# UBE2O (Ubiquitin conjugating enzyme E2 O), Macaca fascicularis [A0A2K5UKN0]

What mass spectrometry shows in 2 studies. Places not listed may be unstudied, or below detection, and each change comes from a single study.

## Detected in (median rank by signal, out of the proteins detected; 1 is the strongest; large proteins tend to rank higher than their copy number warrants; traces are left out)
- cerebral cortex | no. 850 of 5300 (1 study)
- spinal cord | no. 900 of 5200 (1 study)

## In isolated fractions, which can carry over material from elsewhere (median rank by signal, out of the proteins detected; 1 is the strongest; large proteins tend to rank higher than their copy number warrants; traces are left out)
- cerebral cortex, synaptosomes | no. 1900 of 7900 (1 study)